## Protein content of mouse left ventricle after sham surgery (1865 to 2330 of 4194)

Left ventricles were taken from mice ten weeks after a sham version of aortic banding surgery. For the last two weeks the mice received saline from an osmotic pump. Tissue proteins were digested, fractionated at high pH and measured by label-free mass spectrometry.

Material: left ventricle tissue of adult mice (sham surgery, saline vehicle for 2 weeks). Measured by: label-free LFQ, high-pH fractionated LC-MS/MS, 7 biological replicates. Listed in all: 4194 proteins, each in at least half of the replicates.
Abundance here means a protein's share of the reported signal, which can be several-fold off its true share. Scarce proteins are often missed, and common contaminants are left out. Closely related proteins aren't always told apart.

Tubulin polymerization-promoting protein (Tppp): 21 ppm; Prolow-density lipoprotein receptor-related protein 1 (Lrp1): 21 ppm; EF-hand domain-containing protein D2 (Efhd2): 21 ppm; Cleavage and polyadenylation specificity factor subunit 6 (Cpsf6): 21 ppm; Fructosamine-3-kinase (Fn3k): 21 ppm; Large ribosomal subunit protein uL14m (Mrpl14): 21 ppm; ELKS/Rab6-interacting/CAST family member 1 (Erc1): 21 ppm; Protein preY, mitochondrial (Pyurf): 21 ppm; NIF3-like protein 1 (Nif3l1): 21 ppm; YTH domain-containing family protein 3 (Ythdf3): 21 ppm; Ethylmalonyl-CoA decarboxylase (Echdc1): 21 ppm; Small ribosomal subunit protein bS21m (Mrps21): 21 ppm; Heterogeneous nuclear ribonucleoprotein D-like (Hnrnpdl): 21 ppm; Short transmembrane mitochondrial protein 1 (Stmp1): 20 ppm, seen in 4 of 7; Dynactin subunit 4 (Dctn4): 20 ppm; Cytochrome c oxidase subunit 7A2-like, mitochondrial (Cox7a2l): 20 ppm; Microfibrillar-associated protein 5 (Mfap5): 20 ppm; Mitochondrial Rho GTPase 1 (Rhot1): 20 ppm; Eukaryotic translation initiation factor 3 subunit M (Eif3m): 20 ppm; Serine/threonine-protein kinase MRCK beta (Cdc42bpb): 20 ppm; Caveolin-3 (Cav3): 20 ppm; Heme-binding protein 1 (Hebp1): 20 ppm; Proteasomal ubiquitin receptor ADRM1 (Adrm1): 20 ppm; Huntingtin-interacting protein 1 (Hip1): 20 ppm; Eukaryotic translation initiation factor 4E type 3 (Eif4e3): 20 ppm; Nucleosome assembly protein 1-like 1 (Nap1l1): 20 ppm; Serine/threonine-protein phosphatase 2A activator (Ptpa): 20 ppm; Vacuolar protein sorting-associated protein 4A (Vps4a): 20 ppm; Rab3 GTPase-activating protein catalytic subunit (Rab3gap1): 20 ppm; Putative mitochondrial transporter UCP3 (Ucp3): 20 ppm.
Mitofusin-2 (Mfn2): 20 ppm; COP9 signalosome complex subunit 8 (Cops8): 20 ppm; Lysosomal protective protein (Ctsa): 20 ppm; Tensin-3 (Tns3): 20 ppm, seen in 5 of 7; Translation factor Guf1, mitochondrial (Guf1): 20 ppm; Huntingtin (Htt): 20 ppm; Protein C10 (Grcc10): 20 ppm; Phytanoyl-CoA dioxygenase domain-containing protein 1 (Phyhd1): 20 ppm; Large ribosomal subunit protein mL66 (Mrps18a): 20 ppm; Pre-B-cell leukemia transcription factor-interacting protein 1 (Pbxip1): 20 ppm; cGMP-dependent protein kinase 1 (Prkg1): 20 ppm; Splicing factor 1 (Sf1): 20 ppm; Eukaryotic translation elongation factor 1 epsilon-1 (Eef1e1): 20 ppm; WD repeat-containing protein 37 (Wdr37): 20 ppm; WW domain-binding protein 2 (Wbp2): 20 ppm; Hepatocyte growth factor-regulated tyrosine kinase substrate (Hgs): 20 ppm; Mitogen-activated protein kinase kinase kinase 20 (Map3k20): 20 ppm; Protein LSM12 (Lsm12): 19 ppm; Protein enabled homolog (Enah): 19 ppm; Calponin-1 (Cnn1): 19 ppm; Phosphofurin acidic cluster sorting protein 1 (Pacs1): 19 ppm; Small ribosomal subunit protein uS10m (Mrps10): 19 ppm; Apoptosis inhibitor 5 (Api5): 19 ppm; Golgi reassembly-stacking protein 2 (Gorasp2): 19 ppm; NEDD8-activating enzyme E1 catalytic subunit (Uba3): 19 ppm; Syntaxin-binding protein 3 (Stxbp3): 19 ppm; Ataxin-2-like protein (Atxn2l): 19 ppm; Peptidyl-prolyl cis-trans isomerase C (Ppic): 19 ppm; Optineurin (Optn): 19 ppm; Astrocytic phosphoprotein PEA-15 (Pea15): 19 ppm.
Dehydrogenase/reductase SDR family member 7 (Dhrs7): 19 ppm; DnaJ homolog subfamily C member 7 (Dnajc7): 19 ppm; Histamine N-methyltransferase (Hnmt): 19 ppm; Phosphorylase b kinase regulatory subunit alpha, skeletal muscle isoform (Phka1): 19 ppm, seen in 6 of 7; AP-3 complex subunit beta-1 (Ap3b1): 19 ppm; CUGBP Elav-like family member 2 (Celf2): 19 ppm; Large ribosomal subunit protein mL51 (Mrpl51): 19 ppm; Unconventional myosin-Ic (Myo1c): 19 ppm; Ribose-5-phosphate isomerase (Rpia): 19 ppm; Rho guanine nucleotide exchange factor 7 (Arhgef7): 19 ppm; E3 UFM1-protein ligase 1 (Ufl1): 19 ppm; N-acetyl-D-glucosamine kinase (Nagk): 19 ppm; Cyclin-dependent kinase 5 (Cdk5): 19 ppm; Retinol-binding protein 1 (Rbp1): 19 ppm; Vacuolar protein sorting-associated protein 37C (Vps37c): 19 ppm; Apolipoprotein C-III (Apoc3): 19 ppm; Cytosolic purine 5'-nucleotidase (Nt5c2): 19 ppm; Peroxisomal coenzyme A diphosphatase NUDT7 (Nudt7): 19 ppm; Heterogeneous nuclear ribonucleoprotein U-like protein 1 (Hnrnpul1): 19 ppm; Protein FAM114A2 (Fam114a2): 19 ppm; Adapter Sh3bgrl (Sh3bgrl): 19 ppm; RNA-binding protein 3 (Rbm3): 19 ppm; ADP-ribosylation factor-like protein 8B (Arl8b): 19 ppm; Smoothelin (Smtn): 18 ppm; Small COPII coat GTPase SAR1A (Sar1a): 18 ppm; Ras-related protein Rab-5B (Rab5b): 18 ppm; Actin-related protein 2/3 complex subunit 5 (Arpc5): 18 ppm; Neuroplastin (Nptn): 18 ppm; Endoplasmic reticulum junction formation protein lunapark (Lnpk): 18 ppm; AP2-associated protein kinase 1 (Aak1): 18 ppm.
N-acetylneuraminate-9-phosphate synthase (Nans): 18 ppm; Lymphocyte antigen 6C1 (Ly6c1/Ly6c2): 18 ppm; Protein SEC13 homolog (Sec13): 18 ppm; Neudesin (Nenf): 18 ppm; Voltage-dependent L-type calcium channel subunit beta-2 (Cacnb2): 18 ppm; Phosphatidylinositol transfer protein beta isoform (Pitpnb): 18 ppm; Sister chromatid cohesion protein PDS5 homolog A (Pds5a): 18 ppm; Small ribosomal subunit protein mS25 (Mrps25): 18 ppm; Vasodilator-stimulated phosphoprotein (Vasp): 18 ppm; Alpha-protein kinase 3 (Alpk3): 18 ppm; ATP-binding cassette sub-family F member 1 (Abcf1): 18 ppm; Vesicular integral-membrane protein VIP36 (Lman2): 18 ppm; Mitochondrial outer membrane protein SLC25A46 (Slc25a46): 18 ppm; Enhancer of mRNA-decapping protein 4 (Edc4): 18 ppm; ATP synthase mitochondrial F1 complex assembly factor 2 (Atpaf2): 18 ppm; Oxidoreductase-like domain-containing protein 1 (Oxld1): 18 ppm; Emerin (Emd): 18 ppm; Large ribosomal subunit protein mL55 (Mrpl55): 18 ppm; Ragulator complex protein LAMTOR5 (Lamtor5): 18 ppm; ATP-binding cassette sub-family D member 3 (Abcd3): 18 ppm; SEC23-interacting protein (Sec23ip): 18 ppm; NADH-cytochrome b5 reductase 1 (Cyb5r1): 18 ppm; Acyl-coenzyme A thioesterase THEM4 (Them4): 18 ppm; Alpha-parvin (Parva): 18 ppm; 2-aminoethanethiol dioxygenase (Ado): 18 ppm; Surfeit locus protein 1 (Surf1): 18 ppm; Thioredoxin-related transmembrane protein 1 (Tmx1): 18 ppm; Serine hydrolase RBBP9 (Rbbp9): 18 ppm; Isoamyl acetate-hydrolyzing esterase 1 homolog (Iah1): 18 ppm; Tumor protein D52 (Tpd52): 18 ppm.
Cullin-2 (Cul2): 18 ppm; Reticulon-3 (Rtn3): 18 ppm; ADP-ribosylation factor-binding protein GGA1 (Gga1): 18 ppm; Transcription elongation factor, mitochondrial (Tefm): 18 ppm; Macrophage-capping protein (Capg): 18 ppm; Importin-7 (Ipo7): 18 ppm; Calcineurin B homologous protein 1 (Chp1): 18 ppm; Calcium-independent phospholipase A2-gamma (Pnpla8): 18 ppm; UDP-N-acetylhexosamine pyrophosphorylase-like protein 1 (Uap1l1): 17 ppm; Transmembrane protein 143 (Tmem143): 17 ppm; Glutamyl-tRNA(Gln) amidotransferase subunit A, mitochondrial (Qrsl1): 17 ppm; Fibronectin type III and SPRY domain-containing protein 2 (Fsd2): 17 ppm; SH3 and multiple ankyrin repeat domains protein 3 (Shank3): 17 ppm; Erlin-2 (Erlin2): 17 ppm; Endoplasmic reticulum aminopeptidase 1 (Erap1): 17 ppm; DCN1-like protein 2 (Dcun1d2): 17 ppm; Ubiquilin-4 (Ubqln4): 17 ppm; Prenylcysteine oxidase 1 (Pcyox1): 17 ppm; Ubiquitin-fold modifier 1 (Ufm1): 17 ppm; Glutamyl-tRNA(Gln) amidotransferase subunit B, mitochondrial (Gatb): 17 ppm; Glycylpeptide N-tetradecanoyltransferase 1 (Nmt1): 17 ppm; Ubiquitin carboxyl-terminal hydrolase 47 (Usp47): 17 ppm; Coiled-coil domain-containing protein 22 (Ccdc22): 17 ppm; Diphosphoinositol polyphosphate phosphohydrolase 1 (Nudt3): 17 ppm; Epsin-1 (Epn1): 17 ppm; Delta(14)-sterol reductase LBR (Lbr): 17 ppm; Dolichyl-diphosphooligosaccharide--protein glycosyltransferase subunit 2 (Rpn2): 17 ppm; Alpha-1-acid glycoprotein 2 (Orm2): 17 ppm, seen in 4 of 7; Tumor susceptibility gene 101 protein (Tsg101): 17 ppm; Large ribosomal subunit protein uL18m (Mrpl18): 17 ppm.
Lysosome-associated membrane glycoprotein 1 (Lamp1): 17 ppm; AarF domain-containing protein kinase 1 (Adck1): 17 ppm; Multimerin-2 (Mmrn2): 17 ppm; Myosin regulatory light chain 2, atrial isoform (Myl7): 17 ppm, seen in 4 of 7; 6-pyruvoyl tetrahydrobiopterin synthase (Pts): 17 ppm; Integrin beta-1-binding protein 2 (Itgb1bp2): 17 ppm; Calcium-binding protein 39 (Cab39): 17 ppm; Angiotensin-converting enzyme (Ace): 17 ppm; Ubiquitin-protein ligase E3A (Ube3a): 17 ppm; Ubiquitin-associated domain-containing protein 1 (Ubac1): 17 ppm; NAD-dependent protein deacetylase sirtuin-2 (Sirt2): 17 ppm; Multifunctional methyltransferase subunit TRM112-like protein (Trmt112): 17 ppm, seen in 6 of 7; E3 ubiquitin-protein ligase CHIP (Stub1): 17 ppm; Ral guanine nucleotide dissociation stimulator-like 2 (Rgl2): 17 ppm, seen in 4 of 7; Probable E3 ubiquitin-protein ligase HERC4 (Herc4): 17 ppm; Histidine--tRNA ligase, mitochondrial (Hars2): 17 ppm; Polymerase delta-interacting protein 2 (Poldip2): 17 ppm; Huntingtin-interacting protein K (Hypk): 17 ppm; Guanine nucleotide-exchange factor SEC12 (Preb): 17 ppm; Estradiol 17-beta-dehydrogenase 11 (Hsd17b11): 17 ppm; ATP-dependent RNA helicase DDX3X (Ddx3x/D1Pas1): 17 ppm; Cerebral dopamine neurotrophic factor (Cdnf): 17 ppm; N-acetylgalactosamine kinase (Galk2): 17 ppm; Homer protein homolog 1 (Homer1): 17 ppm; Serum amyloid A-2 protein (Saa2): 17 ppm, seen in 5 of 7; Lipopolysaccharide-responsive and beige-like anchor protein (Lrba): 17 ppm; ATP-dependent translocase ABCB1 (Abcb1a/Abcb1b): 17 ppm; Methionine--tRNA ligase, mitochondrial (Mars2): 17 ppm; GTP-binding protein RAD (Rrad): 17 ppm; Prolargin (Prelp): 17 ppm.
Protein phosphatase 1G (Ppm1g): 17 ppm; Wolframin (Wfs1): 17 ppm; Pyridoxine-5'-phosphate oxidase (Pnpo): 16 ppm; Glutamate--cysteine ligase regulatory subunit (Gclm): 16 ppm; Vacuolar protein sorting-associated protein 28 homolog (Vps28): 16 ppm; Coatomer subunit gamma-2 (Copg2): 16 ppm; Ubiquilin-1 (Ubqln1): 16 ppm; Protein SERAC1 (Serac1): 16 ppm; Signal recognition particle subunit SRP68 (Srp68): 16 ppm; Interferon-activable protein 211 (Ifi211): 16 ppm; AH receptor-interacting protein (Aip): 16 ppm; tRNA methyltransferase 10 homolog C (Trmt10c): 16 ppm; NAD-dependent protein deacetylase sirtuin-3 (Sirt3): 16 ppm; Metaxin-1 (Mtx1): 16 ppm; Copine-1 (Cpne1): 16 ppm; Myosin light chain 1/3, skeletal muscle isoform (Myl1): 16 ppm; Melanoma inhibitory activity protein 2 (Mia2): 16 ppm; Large ribosomal subunit protein bL32m (Mrpl32): 16 ppm; DnaJ homolog subfamily C member 3 (Dnajc3): 16 ppm; Threonine synthase-like 1 (Thnsl1): 16 ppm; Heat shock protein beta-3 (Hspb3): 16 ppm; Dipeptidase 1 (Dpep1): 16 ppm; Serrate RNA effector molecule homolog (Srrt): 16 ppm; Scavenger receptor cysteine-rich type 1 protein M130 (Cd163): 16 ppm; Protein FAM98A (Fam98a): 16 ppm; DIS3-like exonuclease 2 (Dis3l2): 16 ppm; B-cell receptor-associated protein 29 (Bcap29): 16 ppm; Desmoglein-2 (Dsg2): 16 ppm; Nesprin-2 (Syne2): 16 ppm; Calcineurin B homologous protein 3 (Tesc): 16 ppm.
BolA-like protein 2 (Bola2): 16 ppm; Kinesin light chain 4 (Klc4): 16 ppm; Dual specificity mitogen-activated protein kinase kinase 3 (Map2k3): 16 ppm; Programmed cell death protein 10 (Pdcd10): 16 ppm; Myosin-11 (Myh11): 16 ppm; Leukocyte elastase inhibitor A (Serpinb1a): 16 ppm; Septin-4 (Septin4): 16 ppm; Caskin-2 (Caskin2): 16 ppm; Glucosamine-6-phosphate deaminase 1 (Gnpda1): 16 ppm; Protein phosphatase methylesterase 1 (Ppme1): 16 ppm; Interferon-inducible double-stranded RNA-dependent protein kinase activator A (Prkra): 16 ppm; Valine--tRNA ligase, mitochondrial (Vars2): 16 ppm; NADH dehydrogenase [ubiquinone] 1 alpha subcomplex assembly factor 3 (Ndufaf3): 16 ppm; Large ribosomal subunit protein mL48 (Mrpl48): 16 ppm; Tumor necrosis factor alpha-induced protein 8 (Tnfaip8): 16 ppm; Serine/threonine-protein phosphatase 6 catalytic subunit (Ppp6c): 16 ppm; (E3-independent) E2 ubiquitin-conjugating enzyme UBE2O (Ube2o): 16 ppm; Phenylalanine--tRNA ligase, mitochondrial (Fars2): 15 ppm; U6 snRNA-associated Sm-like protein LSm2 (Lsm2): 15 ppm; Y-box-binding protein 3 (Ybx3): 15 ppm; OX-2 membrane glycoprotein (Cd200): 15 ppm; Succinate dehydrogenase assembly factor 2, mitochondrial (Sdhaf2): 15 ppm; Tetratricopeptide repeat protein 19, mitochondrial (Ttc19): 15 ppm; Tether containing UBX domain for GLUT4 (Aspscr1): 15 ppm; Golgin subfamily A member 5 (Golga5): 15 ppm; Gamma-adducin (Add3): 15 ppm; Leucine zipper transcription factor-like protein 1 (Lztfl1): 15 ppm; Arpin (Arpin): 15 ppm; Deubiquitinase OTUD6B (Otud6b): 15 ppm; Heparin cofactor 2 (Serpind1): 15 ppm.
Dual specificity mitogen-activated protein kinase kinase 2 (Map2k2): 15 ppm; N-acetyltaurine hydrolase (Pter): 15 ppm; Protein phosphatase 1F (Ppm1f): 15 ppm; V-type proton ATPase subunit G 1 (Atp6v1g1): 15 ppm; Sphingosine-1-phosphate lyase 1 (Sgpl1): 15 ppm; Ras-related protein Rab-3A (Rab3a): 15 ppm; Trafficking kinesin-binding protein 1 (Trak1): 15 ppm; Metal transporter CNNM3 (Cnnm3): 15 ppm, seen in 4 of 7; Rab GTPase-binding effector protein 1 (Rabep1): 15 ppm; Protein arginine N-methyltransferase 1 (Prmt1): 15 ppm; Thioredoxin reductase 3 (Txnrd3): 15 ppm; LIM domain-containing protein 1 (Limd1): 15 ppm; Rab-3A-interacting protein (Rab3ip): 15 ppm; DDB1- and CUL4-associated factor 8 (Dcaf8): 15 ppm; Small ribosomal subunit protein uS2m (Mrps2): 15 ppm; Myeloid-derived growth factor (Mydgf): 15 ppm; Casein kinase II subunit beta (Csnk2b): 15 ppm; Latent-transforming growth factor beta-binding protein 4 (Ltbp4): 15 ppm; Uncharacterized protein FLJ45252 homolog (Q6PIU9): 15 ppm; FAST kinase domain-containing protein 4 (Tbrg4): 15 ppm; Protein phosphatase 1 regulatory subunit 37 (Ppp1r37): 15 ppm, seen in 5 of 7; Importin subunit alpha-5 (Kpna1): 15 ppm; Haloacid dehalogenase-like hydrolase domain-containing protein 3 (Hdhd3): 15 ppm; RuvB-like 1 (Ruvbl1): 15 ppm; Peptidyl-prolyl cis-trans isomerase FKBP2 (Fkbp2): 15 ppm; Syntaxin-17 (Stx17): 15 ppm; Kinesin-like protein KIF1C (Kif1c): 15 ppm; Kinesin-like protein KIF13A (Kif13a): 15 ppm; Cholinephosphotransferase 1 (Chpt1): 15 ppm; Endothelial differentiation-related factor 1 (Edf1): 14 ppm.
Clathrin coat assembly protein AP180 (Snap91): 14 ppm; Complex I assembly factor TIMMDC1, mitochondrial (Timmdc1): 14 ppm; Cytosolic 5'-nucleotidase 1A (Nt5c1a): 14 ppm; GPALPP motifs-containing protein 1 (Gpalpp1): 14 ppm, seen in 6 of 7; Metallothionein-2 (Mt2): 14 ppm; Phosphopentomutase (Pgm2): 14 ppm; Adenine phosphoribosyltransferase (Aprt): 14 ppm; Host cell factor 1 (Hcfc1): 14 ppm; Calponin-2 (Cnn2): 14 ppm; Small ribosomal subunit protein uS3m (Mrps24): 14 ppm; Mitogen-activated protein kinase 3 (Mapk3): 14 ppm; Tryptophan--tRNA ligase, mitochondrial (Wars2): 14 ppm; Cysteine--tRNA ligase, cytoplasmic (Cars1): 14 ppm; H-2 class I histocompatibility antigen, Q10 alpha chain (H2-Q10): 14 ppm; Actin-like protein 6A (Actl6a): 14 ppm; Lysosome-associated membrane glycoprotein 2 (Lamp2): 14 ppm; Signal recognition particle receptor subunit alpha (Srpra): 14 ppm; Protein NDRG1 (Ndrg1): 14 ppm; Coronin-7 (Coro7): 14 ppm; Methionine synthase (Mtr): 14 ppm; DNA polymerase subunit gamma-1 (Polg): 14 ppm, seen in 6 of 7; Small ribosomal subunit protein uS14m (Mrps14): 14 ppm; Sodium-dependent phosphate transporter 2 (Slc20a2): 14 ppm; Protein archease (Zbtb8os): 14 ppm; Prolyl 4-hydroxylase subunit alpha-1 (P4ha1): 14 ppm; Peptidyl-prolyl cis-trans isomerase-like 1 (Ppil1): 14 ppm; COMM domain-containing protein 3 (Commd3): 14 ppm; Fructose-bisphosphate aldolase B (Aldob): 14 ppm; Secretory carrier-associated membrane protein 3 (Scamp3): 14 ppm; PDZ and LIM domain protein 3 (Pdlim3): 14 ppm.
Myb-binding protein 1A (Mybbp1a): 14 ppm; Copine-3 (Cpne3): 14 ppm; Pigment epithelium-derived factor (Serpinf1): 14 ppm; AP-1 complex subunit mu-1 (Ap1m1): 14 ppm; Hematopoietic progenitor cell antigen CD34 (Cd34): 14 ppm; EGF-containing fibulin-like extracellular matrix protein 1 (Efemp1): 14 ppm; Sec1 family domain-containing protein 1 (Scfd1): 14 ppm; Ubiquinol-cytochrome-c reductase complex assembly factor 3 (Uqcc3): 14 ppm; Nidogen-2 (Nid2): 14 ppm; FAS-associated factor 1 (Faf1): 14 ppm; Egl nine homolog 1 (Egln1): 14 ppm; Rho GTPase-activating protein 18 (Arhgap18): 14 ppm; Metastasis-associated protein MTA2 (Mta2): 14 ppm; Ankyrin repeat and SAM domain-containing protein 1A (Anks1a): 14 ppm; Trafficking protein particle complex subunit 9 (Trappc9): 14 ppm; Serine/arginine-rich splicing factor 5 (Srsf5): 13 ppm; Rho guanine nucleotide exchange factor 1 (Arhgef1): 13 ppm; m-AAA protease-interacting protein 1, mitochondrial (Maip1): 13 ppm; Gamma-soluble NSF attachment protein (Napg): 13 ppm; N-alpha-acetyltransferase 10 (Naa10): 13 ppm; Protein kinase C alpha type (Prkca): 13 ppm; Serine/arginine repetitive matrix protein 2 (Srrm2): 13 ppm; Extended synaptotagmin-2 (Esyt2): 13 ppm; Protein CEBPZOS (Cebpzos): 13 ppm; Tubulin beta-2A chain (Tubb2a): 13 ppm; Signal peptidase complex subunit 2 (Spcs2): 13 ppm; Protein phosphatase 1 regulatory subunit 12A (Ppp1r12a): 13 ppm; Protein Niban 1 (Niban1): 13 ppm; Apolipoprotein B-100 (Apob): 13 ppm; Ras-related protein Rab-5A (Rab5a): 13 ppm.
Synaptosomal-associated protein 29 (Snap29): 13 ppm; Dipeptidyl peptidase 9 (Dpp9): 13 ppm; BCL2/adenovirus E1B 19 kDa protein-interacting protein 3 (Bnip3): 13 ppm; Methyltransferase-like 26 (Mettl26): 13 ppm; SH3 domain-binding glutamic acid-rich-like protein 3 (Sh3bgrl3): 13 ppm; PEST proteolytic signal-containing nuclear protein (Pcnp): 13 ppm; Phosphatidylinositol 5-phosphate 4-kinase type-2 beta (Pip4k2b): 13 ppm; Cytochrome c oxidase assembly protein COX19 (Cox19): 13 ppm; Ig alpha chain C region (P01878): 13 ppm; Flavin-containing monooxygenase 1 (Fmo1): 13 ppm; Alanyl-tRNA editing protein Aarsd1 (Aarsd1): 13 ppm; Complement component receptor 1-like protein (Cr1l): 13 ppm; Poly(U)-binding-splicing factor PUF60 (Puf60): 13 ppm; Steroid receptor RNA activator 1 (Sra1): 13 ppm; Guanine nucleotide-binding protein G(o) subunit alpha (Gnao1): 13 ppm; Mitochondrial carrier homolog 1 (Mtch1): 13 ppm; Charged multivesicular body protein 2b (Chmp2b): 13 ppm; RILP-like protein 1 (Rilpl1): 13 ppm; ER membrane protein complex subunit 1 (Emc1): 13 ppm; CYFIP-related Rac1 interactor B (Cyrib): 13 ppm; Lysocardiolipin acyltransferase 1 (Lclat1): 13 ppm; Large ribosomal subunit protein bL20m (Mrpl20): 13 ppm; Hsp70-binding protein 1 (Hspbp1): 13 ppm; Haloacid dehalogenase-like hydrolase domain-containing 5 (Hdhd5): 13 ppm; BRISC complex subunit Abraxas 2 (Abraxas2): 13 ppm; 2',5'-phosphodiesterase 12 (Pde12): 13 ppm; Succinate dehydrogenase assembly factor 4, mitochondrial (Sdhaf4): 13 ppm; SUN domain-containing protein 2 (Sun2): 13 ppm; Serine/threonine-protein phosphatase 2A 56 kDa regulatory subunit epsilon isoform (Ppp2r5e): 13 ppm; D-aminoacyl-tRNA deacylase 1 (Dtd1): 13 ppm.
Thiosulfate sulfurtransferase/rhodanese-like domain-containing protein 3 (Tstd3): 13 ppm; Deoxyribonuclease TATDN1 (Tatdn1): 13 ppm; Mitochondrial chaperone BCS1 (Bcs1l): 13 ppm; Ester hydrolase C11orf54 homolog (Q91V76): 13 ppm; Nischarin (Nisch): 12 ppm; Mitochondrial import inner membrane translocase subunit Tim22 (Timm22): 12 ppm; Mitochondrial import receptor subunit TOM6 homolog (Tomm6): 12 ppm; 5-aminolevulinate synthase, non-specific, mitochondrial (Alas1): 12 ppm; N-acetylated-alpha-linked acidic dipeptidase 2 (Naalad2): 12 ppm; BAG family molecular chaperone regulator 1 (Bag1): 12 ppm; Heterogeneous nuclear ribonucleoprotein U-like protein 2 (Hnrnpul2): 12 ppm; Sorting nexin-27 (Snx27): 12 ppm; m7GpppX diphosphatase (Dcps): 12 ppm; Transformer-2 protein homolog beta (Tra2b): 12 ppm; TSC22 domain family protein 1 (Tsc22d1): 12 ppm; Large ribosomal subunit protein bL35m (Mrpl35): 12 ppm; Transforming growth factor beta-1-induced transcript 1 protein (Tgfb1i1): 12 ppm; Vinexin (Sorbs3): 12 ppm; Coiled-coil domain-containing protein 127 (Ccdc127): 12 ppm; Splicing factor U2AF 65 kDa subunit (U2af2): 12 ppm; E3 ubiquitin-protein ligase ARIH2 (Arih2): 12 ppm; Actin-binding protein WASF2 (Wasf2): 12 ppm; Small EDRK-rich factor 2 (Serf2): 12 ppm; Charged multivesicular body protein 6 (Chmp6): 12 ppm; Paraspeckle component 1 (Pspc1): 12 ppm; Signal recognition particle 14 kDa protein (Srp14): 12 ppm; HIG1 domain family member 1A, mitochondrial (Higd1a): 12 ppm; AN1-type zinc finger protein 1 (Zfand1): 12 ppm; Metalloreductase STEAP4 (Steap4): 12 ppm; Ras-related protein Rap-1A (Rap1a): 12 ppm.
Mimecan (Ogn): 12 ppm; Striatin-interacting proteins 2 (Strip2): 12 ppm; Ras-related protein Ral-B (Ralb): 12 ppm; SUMO-activating enzyme subunit 1 (Sae1): 12 ppm; LYR motif-containing protein 9 (Lyrm9): 12 ppm; Quinone oxidoreductase-like protein 2 (Cryzl2): 12 ppm; ATP-dependent RNA helicase DHX15 (Dhx15): 12 ppm; GTP-binding protein Rheb (Rheb): 12 ppm; Insulin-like growth factor-binding protein 7 (Igfbp7): 12 ppm; Protein transport protein Sec16A (Sec16a): 12 ppm; Ubiquitin-like FUBI-ribosomal protein eS30 fusion protein (Fau): 12 ppm, seen in 6 of 7; FMR1-interacting protein NUFIP2 (Nufip2): 12 ppm; Long-chain-fatty-acid--CoA ligase 6 (Acsl6): 12 ppm; Histone-lysine N-methyltransferase SETD7 (Setd7): 12 ppm; High mobility group protein B3 (Hmgb3): 12 ppm; Syntaxin-4 (Stx4): 12 ppm; MOB-like protein phocein (Mob4): 12 ppm; Guanine nucleotide-binding protein G(I)/G(S)/G(O) subunit gamma-11 (Gng11): 12 ppm; Lipoyl amidotransferase LIPT1, mitochondrial (Lipt1): 12 ppm; E3 ubiquitin-protein ligase RBX1 (Rbx1): 12 ppm; Calponin-3 (Cnn3): 12 ppm; Membrane-associated progesterone receptor component 1 (Pgrmc1): 12 ppm; Aldehyde oxidase 1 (Aox1): 12 ppm; BTB/POZ domain-containing protein KCTD12 (Kctd12): 12 ppm; 1-acyl-sn-glycerol-3-phosphate acyltransferase gamma (Agpat3): 12 ppm; Polymerase delta-interacting protein 3 (Poldip3): 12 ppm, seen in 4 of 7; WD repeat and FYVE domain-containing protein 1 (Wdfy1): 12 ppm; C4b-binding protein (C4bpa): 12 ppm; TIP41-like protein (Tiprl): 12 ppm; Carboxypeptidase N subunit 2 (Cpn2): 12 ppm.
116 kDa U5 small nuclear ribonucleoprotein component (Eftud2): 12 ppm; Striatin-4 (Strn4): 12 ppm; Eukaryotic initiation factor 4A-III (Eif4a3): 12 ppm; Coiled-coil domain-containing protein 93 (Ccdc93): 12 ppm; ER membrane protein complex subunit 2 (Emc2): 12 ppm; U6 snRNA-associated Sm-like protein LSm6 (Lsm6): 12 ppm; Chromobox protein homolog 3 (Cbx3): 12 ppm; Leucine-rich repeat-containing protein 20 (Lrrc20): 12 ppm; DNA fragmentation factor subunit alpha (Dffa): 12 ppm; NAD-capped RNA hydrolase NUDT12 (Nudt12): 11 ppm; Agrin (Agrn): 11 ppm; Ribosomal protein S6 kinase alpha-3 (Rps6ka3): 11 ppm; Aminopeptidase N (Anpep): 11 ppm; Eukaryotic translation initiation factor 4E-binding protein 1 (Eif4ebp1): 11 ppm; Nesprin-1 (Syne1): 11 ppm; Glucose-6-phosphate 1-dehydrogenase X (G6pdx): 11 ppm; Leucine-rich repeat-containing protein 57 (Lrrc57): 11 ppm; Carnosine N-methyltransferase (Carnmt1): 11 ppm; Glutamyl-tRNA(Gln) amidotransferase subunit C, mitochondrial (Gatc): 11 ppm; Myoferlin (Myof): 11 ppm; Charged multivesicular body protein 1B1 (Chmp1b1): 11 ppm; Collagen alpha-1(XV) chain (Col15a1): 11 ppm; Protein O-GlcNAcase (Oga): 11 ppm; Trafficking protein particle complex subunit 3 (Trappc3): 11 ppm; Kinesin light chain 2 (Klc2): 11 ppm; U6 snRNA-associated Sm-like protein LSm4 (Lsm4): 11 ppm; Guanine nucleotide-binding protein subunit alpha-11 (Gna11): 11 ppm; Charged multivesicular body protein 5 (Chmp5): 11 ppm; Rab GTPase-activating protein 1 (Rabgap1): 11 ppm; Mitochondrial inner membrane m-AAA protease component AFG3L1 (Afg3l1): 11 ppm.
Serine/threonine-protein kinase Nek9 (Nek9): 11 ppm; 1-phosphatidylinositol 4,5-bisphosphate phosphodiesterase gamma-1 (Plcg1): 11 ppm; Exportin-1 (Xpo1): 11 ppm; Homer protein homolog 2 (Homer2): 11 ppm; Transcription elongation factor A protein 1 (Tcea1): 11 ppm; Acid ceramidase (Asah1): 11 ppm; Serine/threonine-protein kinase 38 (Stk38): 11 ppm; Ig gamma-3 chain C region (P03987): 11 ppm; Phosphatidylglycerophosphatase and protein-tyrosine phosphatase 1 (Ptpmt1): 11 ppm; Coiled-coil-helix-coiled-coil-helix domain-containing protein 5 (Chchd5): 11 ppm; Vesicle transport protein USE1 (Use1): 11 ppm; 55 kDa erythrocyte membrane protein (Mpp1): 11 ppm; Vacuolar protein-sorting-associated protein 25 (Vps25): 11 ppm; Serum amyloid A-4 protein (Saa4): 11 ppm; Peptidyl-prolyl cis-trans isomerase FKBP5 (Fkbp5): 11 ppm; Mitochondrial ribosome-associated GTPase 1 (Mtg1): 11 ppm.